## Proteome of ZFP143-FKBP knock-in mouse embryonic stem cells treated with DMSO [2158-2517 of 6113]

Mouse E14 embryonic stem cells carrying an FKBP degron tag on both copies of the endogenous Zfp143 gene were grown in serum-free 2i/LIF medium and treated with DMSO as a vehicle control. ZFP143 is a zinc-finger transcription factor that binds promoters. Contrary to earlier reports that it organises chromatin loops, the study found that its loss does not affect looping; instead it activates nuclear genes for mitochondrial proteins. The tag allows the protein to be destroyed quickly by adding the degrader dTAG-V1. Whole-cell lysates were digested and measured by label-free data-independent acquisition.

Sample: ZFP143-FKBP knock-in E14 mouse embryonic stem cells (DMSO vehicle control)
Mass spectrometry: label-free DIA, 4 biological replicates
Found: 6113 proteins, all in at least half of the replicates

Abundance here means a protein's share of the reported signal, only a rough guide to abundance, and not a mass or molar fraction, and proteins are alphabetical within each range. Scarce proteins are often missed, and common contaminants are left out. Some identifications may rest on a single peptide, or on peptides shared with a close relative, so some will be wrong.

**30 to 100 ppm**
Abt1
Acadvl
Acbd6
Acd
Acot13
Actr6
Ada
Add3
Adprs
Afg3l1
Agk
Akr1c6
Aldh6a1
Ampd2
Anln
Apeh
Arhgap1
Arid2
Arih1
Armc6
Arpc1a
Arpp19/Ensa
Atad1
Atg16l1
Atl2
Atn1
Atp6v0a1
Bacc1
Basp1
Bcam
Bcl2l13
Brd8
Bud31
Camsap1/Camsap3
Camsap2
Carnmt1
Cc2d1b
Ccar2
Ccdc186
Ccdc25
Ccdc6
Ccnb1
Cdc40
Cdk9
Cdkn2aip
Cebpzos
Cetn3
Chaf1b
Champ1
Chchd5
Chmp1b1/Chmp1b2
Chmp2b
Cip2a
Ckm/Ckb
Clint1
Clptm1
Cmas
Cnpy3
Copg1
Cops5
Cops6
Coq6
Coq7
Cox7a2l
Cripto
Csnk1d
Ctr9
Ctu2
Cul5
Cyfip1
Cyp51a1
Dbt
Dcaf1
Dctn5
Dcun1d1
Dda1
Ddrgk1
Ddx20
Decr2
Denr
Dhrs1
Dhx29
Dmd
Dnajb12
Dnajc17
Dppa2
E2f5/E2f4
Efl1
Ei24
Eif4enif1
Elp2
Emsy
Eno2
Epb41l5
Epha3/Ephb3/Ephb4/…
Erc1
Ercc6l
Esd
Exoc3
Exosc10
Exosc2
Exosc4
Exosc9
Ezh1/Ezh2
Fam133b
Fam169a
Fblim1
Fis1
Fkbp15
Fn1
Gadd45gip1
Glrx5
Gnpnat1
Gpx7
Grwd1
Gtf2e2
Gtf2h5
Hagh
Hck
Hdac7
Helb
Hibch
Hint2
Hmox1
Hook2
Hs1bp3
Ilf2
Ilkap
Ints11
Ints7
Isg20l2
Itpka
Itpr2
Kalrn
Kank2
Kcmf1
Kif15
Kifbp
Klhdc4
Kmt2b
Larp4b
Las1l
Lefty2
LRWD1
Lsm14b
Lsm2
Lzic
Mad1l1
Mak16
Maoa
Map2k2
Mcam
Mcrip1
Mecr
Med14
Med20
Mgmt
Mitf/Tfe3/Tfeb
Mkrn1
Mlf2
Mocs3
Mrpl4
Mrpl44
Mrpl45
Mrpl55
Mrpl58
Mrps15
Mrps24
Mrps6
Mt2
Mtmr9
Mtss1
Mug1/Mug2
Mvd
Mylk3/Mylk2
Myo18a
Myo1e
Mzt2
Naa30
Naa40
Ncam1
Nck1
Ncoa5
Ncor1
Ncstn
Ndc80
Ndufb2
Ndufs3
Necap2
Nectin2
Nelfa
Nes
Nol6
Nol8
Npc2
Nploc4
Nsmce3
Nsun5
Nudt9
Nufip1
Ovca2
Oxct1
Pald1
Parn
Pawr
Pbrm1
Pcyt1a/Pcyt1b
Pdxp
Pgm1
Phax
Phc1
Phf11
Phpt1
Picalm
Pih1d1
Pitpna/Pitpnb
Pkn1
Plk1
Pmpca
Pnkp
Pola2
Polr1d
Polr3g
Pphln1
Ppic
Ppil2
Ppm1a
Ppme1
Ppp1r8
Ppp5c
Prep
Prim2
Prmt7
Prorsd1
Prrc1
Prune1
Psmb5
Psmd12
Psme3ip1
Ptpn11
Ptprf
Pum1
Pus7
Ashwin (Q922M7)
UPF0690 protein C1orf52 homolog (Q9CWU4)
Qrich1
Rab14
Rae1
Rbm5/Rbm10
Riok1
Rpe
Rprd1a
Rsl24d1
RtcA
Rwdd4
Samhd1
Sap130
Scaf4
Sdad1
Sema4b
Sephs2
Sf3b4
Sfxn3
Sh3bp1
Shc1
Shq1
Sirt1
Sltm
Smarcd2
Smg1
Snap23
Snrpe
Snx1
Spc25
Spen
Src/Yes1
Sri
Srp14
Srpk2
Srprb
Stag1
Stk24
Stx12
Stx3
Sufu
Sugp1
Szrd1
Tacc3
Taf11
Tbrg4
Tfeb
Tfrc
Ticrr
Tln2
Tmem214
Tomm5
Traf6
Trh
Trip13
Txlng
Txndc9
Uba6
Ubac2
Uck2
Ufc1
Ufd1
Unc119b
Unc45a
Ung
Usf1
Usp24
Utp15
Utp3
Utp4
Vamp8
Vcpip1
Vma22
Vps29
Vti1b
Washc1
Wdr70
Wdr89
Wrnip1
Xpo4
Ylpm1
Ythdf2
Zc2hc1a
Zc3h13
Zcchc3
Zfpl1
Zfyve19
Zgpat
Zic2
Znf281
Znf638
Zranb2

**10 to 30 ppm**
Aurkb
Bckdha
Bicral
Bles03
Cebpz
Cnpy4
Cox7a2
Ctdp1
Dis3l2
Dnajc11
Eif1ad
Ell
Gga3
Gnb4/Gnb1/Gnb2/…
Ly75
Me2
Nek3
Nol7
Nomo1
Pola1
Prrc2a
Rnf20
Snap29
Znf431/Zfp120